**Chlamydomonas reinhardtii CFAP53, Cilia- and flagella-associated protein 53**

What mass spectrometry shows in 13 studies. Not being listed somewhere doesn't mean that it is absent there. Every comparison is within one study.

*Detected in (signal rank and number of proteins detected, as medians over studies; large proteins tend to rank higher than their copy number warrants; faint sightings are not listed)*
- cultured cells | #1600 of 3000 (11 studies, middle half 1100 to 2000)

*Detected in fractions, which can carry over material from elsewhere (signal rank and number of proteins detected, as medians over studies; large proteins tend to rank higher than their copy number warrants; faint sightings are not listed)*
- cultured cells, cilia | #78 of 820 (1 study)
- cilia | #200 of 1000 (2 studies, 79 to 320)